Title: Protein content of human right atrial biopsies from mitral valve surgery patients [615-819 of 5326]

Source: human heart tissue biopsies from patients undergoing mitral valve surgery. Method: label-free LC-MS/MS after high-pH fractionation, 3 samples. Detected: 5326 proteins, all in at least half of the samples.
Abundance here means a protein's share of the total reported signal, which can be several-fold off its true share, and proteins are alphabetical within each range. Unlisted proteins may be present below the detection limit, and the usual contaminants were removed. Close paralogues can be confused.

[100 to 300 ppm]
* AAMDC
* ABAT
* ABCA8
* ABHD11
* ACAD8
* ACAD9
* ACSS1
* ACTA1
* ACTR1A
* ACTR3
* ADD1
* ADIRF
* AKR7A2
* AMBP
* ANK2
* APOD
* APOE
* APOO
* ARPC2
* ATP2B4
* ATP5MJ
* ATP5MK
* AUH
* B2M
* BCAP31
* BCKDHA
* BDH1
* BMP10
* C9
* CACNA2D1
* CAP2
* CAPN1
* CAPZB
* CAVIN4
* CBR4
* CDC42
* CDH2
* CFAP57
* CLIC1
* CMBL
* CMPK1
* COPS4
* COQ5
* COQ7
* COX7A1
* CPNE3
* CTNNA3
* CTTN
* DARS1
* DCTN2
* DDX1
* DDX39B
* DPY19L1
* DUSP3
* ECHDC3
* EEA1
* EEF1B2
* EEF1G
* EFEMP1
* EIF3A
* EIF4A2
* ELOB
* ERP44
* FAHD2A
* FARSB
* FECH
* FIS1
* FLNB
* FSCN1
* GBE1
* GCDH
* GLOD4
* GNAI2
* GNAO1
* GNB2
* GPD1
* GPX1
* GPX4
* HINT2
* HNRNPL
* HNRNPM
* HSD17B4
* HYOU1
* IMPA1
* INPP1
* ITGA7
* LASP1
* LIMS1
* LMAN1
* LRG1
* LRRC47
* LYPLAL1
* MCAM
* ME1
* MFN2
* MLYCD
* MPI
* MPST
* MT-ATP8
* MTPN
* MVP
* MYH4
* MYLK
* MYO18A
* NACA
* NAMPT
* NAXE
* NDUFS4
* NONO
* NPM1
* NQO2
* NSFL1C
* PABPC4
* PACSIN3
* PALLD
* PDGFRB
* PDIA4
* PDXK
* PGD
* PLIN1
* PLIN3
* PLS3
* PMPCA
* PNPT1
* POP1
* PRKCSH
* PRKDC
* PSMA3
* PSMA4
* PSMA5
* PSMC1
* PSMC2
* PSMC3
* PSMC5
* PSMC6
* PSMD1
* PSMD11
* PSMD14
* PSMD2
* PSME1
* PTGR2
* RAB1A
* RAB7A
* RACK1
* RDH13
* RDX
* RHOC
* ROCK2
* RPL10A
* RPL15
* RPL3
* RPL5
* RPL7A
* RPL8
* RPLP1
* RPS12
* RPS3
* RPS7
* RPS8
* RPS9
* RSU1
* RTCB
* S100A13
* S100A4
* S100A8
* S100A9
* SAMHD1
* SCCPDH
* SEPTIN11
* SFN
* SFPQ
* SGCB
* SGCG
* SH3BGRL
* SIRT5
* SLC25A5
* SLC25A6
* SLIRP
* SMPX
* SND1
* SNX3
* SPR
* SPTB
* SYNCRIP
* SYNM
* SYNPO2L
* TACC2
* TJP1
* TPD52L2
* TPM4
* TPPP3
* TTR
* TUBA4A
* TUBA8
* TUBB6
* TUBB8
* TXN
* UGGT1
* USP14
* USP5
* VAPA
* VAPB
* VTN
* XRCC5
* YWHAH